Canis lupus LLGL2 LLGL scribble cell polarity complex component 2

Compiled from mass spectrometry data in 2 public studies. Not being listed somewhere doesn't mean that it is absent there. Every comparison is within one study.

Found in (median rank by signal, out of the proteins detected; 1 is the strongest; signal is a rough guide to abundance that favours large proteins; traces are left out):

- MDCK cells (Canis lupus familiaris with Influenza A virus) | #710 of 1300 (1 study)
- SI-6 cells (Canis lupus familiaris with Influenza A virus) | #720 of 1300 (1 study)

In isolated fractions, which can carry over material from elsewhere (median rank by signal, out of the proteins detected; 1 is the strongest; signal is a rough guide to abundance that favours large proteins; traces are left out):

- distal colon, mucus | #940 of 3600 (1 study)